Title: FXNA-like protease (CG9416-PA), Drosophila melanogaster

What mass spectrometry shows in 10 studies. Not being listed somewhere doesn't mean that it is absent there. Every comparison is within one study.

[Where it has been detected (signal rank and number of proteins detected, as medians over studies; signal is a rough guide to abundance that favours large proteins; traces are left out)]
- flight muscle	#900 of 2200 (1 study)
- whole body	#1500 of 4300 (2 studies, 1200 to 1700)
- female reproductive tract	#1000 of 1700 (1 study)
- testis	#3400 of 5700 (1 study)
- prepupa	#4200 of 6900 (1 study)

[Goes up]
- whole third instar Drosophila melanogaster larvae | POLγ exonuclease-deficient mtDNA mutator vs tamas wild-type control | 2-fold (n=4)

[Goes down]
- dissected guts of adult male Drosophila melanogaster | P. entomophila infection (6 h) vs uninfected | 1.6-fold (n=5)
- dissected guts of adult male Drosophila melanogaster | P. entomophila infection (16 h) vs uninfected | 2.1-fold (n=5)
- dissected guts of adult female Drosophila melanogaster | P. entomophila infection (16 h) vs uninfected | 4.1-fold (n=5)
- wing imaginal discs of third-instar larvae of Drosophila melanogaster | RpS3 heterozygous mutant vs wild type | 2.1-fold (n=3)

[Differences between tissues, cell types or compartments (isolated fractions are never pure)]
- Drosophila melanogaster | jump muscle vs flight muscle | 1.8-fold lower (n=2)